== High versus low bacitracin in a Streptococcus pneumoniae R800 strain complemented for the TCS01 two-component system ==

Two-component system TCS01 of Streptococcus pneumoniae consists of the histidine kinase HK01 and the response regulator RR01. Together with a BceAB-type ABC transporter, it senses antimicrobial peptides that bind undecaprenyl pyrophosphate or lipid II and induces resistance to them. Here the hk01 gene was deleted in strain R800, and rr01-hk01 were re-expressed from the inducible comX promoter; this strain is markedly more bacitracin-resistant than wild type. Its cells were exposed for 45 minutes to 32 µg/ml bacitracin, a dose that wild-type cells do not survive, and compared with cells given 1 µg/ml.

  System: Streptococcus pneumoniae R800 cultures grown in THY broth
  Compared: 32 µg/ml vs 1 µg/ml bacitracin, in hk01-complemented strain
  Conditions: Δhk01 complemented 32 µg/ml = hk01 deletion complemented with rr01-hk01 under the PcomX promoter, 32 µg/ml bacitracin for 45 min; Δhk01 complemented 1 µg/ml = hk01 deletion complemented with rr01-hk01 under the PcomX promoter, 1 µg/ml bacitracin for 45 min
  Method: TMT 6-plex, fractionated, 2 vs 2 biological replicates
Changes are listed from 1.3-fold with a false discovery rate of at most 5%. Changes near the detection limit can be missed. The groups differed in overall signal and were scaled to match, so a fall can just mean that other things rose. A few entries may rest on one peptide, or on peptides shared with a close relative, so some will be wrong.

Of 1153 proteins tested, 1 was higher and none lower in “Δhk01 complemented 32 µg/ml” than in “Δhk01 complemented 1 µg/ml”.

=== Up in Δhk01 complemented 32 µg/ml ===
  ABC3 transporter permease C-terminal domain-containing protein (ABC-MSD); 10-fold, q=0.003

The permease subunit of the BceAB-type transporter, the membrane component of the transporter that confers resistance to lipid II–targeting peptides, rises about tenfold at the higher bacitracin dose. Its induction fits direct transcriptional activation of the bceAB genes by the TCS01 response regulator when the peptide is sensed.